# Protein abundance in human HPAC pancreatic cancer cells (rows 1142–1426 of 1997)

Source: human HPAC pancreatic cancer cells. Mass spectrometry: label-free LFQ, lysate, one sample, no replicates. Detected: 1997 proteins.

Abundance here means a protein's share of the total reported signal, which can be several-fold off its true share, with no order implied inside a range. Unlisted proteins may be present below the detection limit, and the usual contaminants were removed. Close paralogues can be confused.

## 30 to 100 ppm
ABHD10; ABHD11; ACAD9; ACBD3; ACO1/PDE2A; ACY1; ADAM10; ADAM9; ADD1/ADD2; ADI1; ADRM1; AGRN.
AIP; AK1/AK5; AK3; AKR7A2; ALDH4A1; AP1G1; AP2M1; ARF6; ARFIP1; ARL1; ARPC5L; ATP1B3.
ATP5F1EP2/ATP5F1E; ATP5MG/ATP5MGL; ATP6V1B2/ATP6V1B1; ATP6V1C1; ATXN2L; BAG6; BAX; BCCIP; BRIX1; BSG; BTF3L4; C11orf54.
CAB39/CAB39L; CARS1; CASP8; CD44; CELF1/CELF2; CIAPIN1; CIRBP; CKMT1A/CKMT2; CLINT1; CNOT1; COPS3; COX7A2.
CPSF7; CRK; CRKL; CSNK2B; CSTF2/CSTF2T; CTBP2; CTSA; CTSC; CTSH; CUTA; CYB5R3; DAD1.
DAP; DBI; DBN1; DCXR; DDX19A/DDX19B/DDX25; DDX23; DDX39A; DENR; DNAJB11; DNM2/DNM3; DRG1; DYNC1LI1.
DYNLL2; ECPAS; EIF2A; EIF2AK2; EIF3M; EIF4A2; ENSA; EPS8; ERAP1; ESYT1; FAH; FARSA.
FERMT1; FKBP2; FNTA; FTSJ3; G3BP2; GALNT2; GAR1; GCSH; GIPC1/GIPC3; GLB1; GMPS; GNAI3.
GNG12; GNG5; GNL3; GNPDA1/GNPDA2; GPS1; GRB2; GRSF1; HCFC1/HCFC2; HEBP2; HERC4; HEXB; HIBADH.
HMGCL; HSD17B11; IDE; IDH2; IMPA1; INF2; ISOC1; IST1; ITGA3; ITPA; IVD; KIF13B.
KPNA2; KPNA6/KPNA5; LAMP2; LCP1; LETM1; LIN7C/LIN7A/LIN7B; LMAN2; LPP; LSM3; LSM5; LSM7; LSM8.
LSR; M6PR; MACF1; MCCC2; MCM5; MESD; MGST1; MICOS13; MRTO4; MTX2; MYDGF; MYG1.
NAA50; NAXE; NCBP1; NCKAP1; NDUFA9; NDUFAB1; NDUFS5; NDUFV1; NHP2; NIBAN1; NLRP2/NLRP7; NMT1.
NOP56; NPLOC4; NUDCD2; NUP50; OCIAD1; OPA1; OSBP/OSBP2; OXSR1; PAPSS1; PCMT1; PCNP; PCYT2.
PDCD10; PFDN1; PFDN4; PFDN6; PFKL; PGAM5; PKN2; PKP3; PLXNB2/PLXNC1/PLXND1/…; PMPCA; POLR2H; PPIF.
PPIH; PPP1R14B/LIMK2; PPP1R7; PPP5C; PPP6C; PPT1; PRPF4; PRPF40A; PRPS2; PSME3; PSMF1; PSPH.
PTBP3/PTBP2; PTGES; PTGES2; PTPA; PTPN11; PTTG1IP; PURA; PXN; PYCR1; QDPR; RAB5A; RAD50.
RBBP5; RBM25; RBM4; RBM47/RBM46; RBX1; RELA; RIC8A; RO60; RPL38; RRS1; RTN3; SAMD9.
SAP18; SBDS; SCARB2; SCFD1; SEC24C; SEC61B; SF3B4; SFXN3; SH3GLB1; SH3GLB2; SKIC8; SLC25A11.
SLC25A13; SMAP; SMARCA5; SMC2; SNRNP40; SNRPA; SNX3; SNX6; SORBS2; SPATS2L; SPCS2; SPCS3.
SPRYD4; SPTBN2; SRRM1; SRSF10/SRSF12; SRSF9; SSH3; SSR1; SSR4; STAT3; SUCLA2; SURF4; SWAP70.
SYPL1; TBL1XR1; TFAM; THOC2; THOP1; TIAL1; TICAM2/TMED7; TIMM50; TKFC; TMED2; TMX1; TNFAIP2.
TOMM5; TOMM6; TPD52; TRA2A; TRIP10; TRIP13; TRIP6; UBE2V2; UBXN1; UCHL5; UFM1; UNC45A.
VAPA; VCAN; VPS29; VPS4B/FIGNL1; XPNPEP1; XPOT; ZNF207; ZNF326; ZRANB2.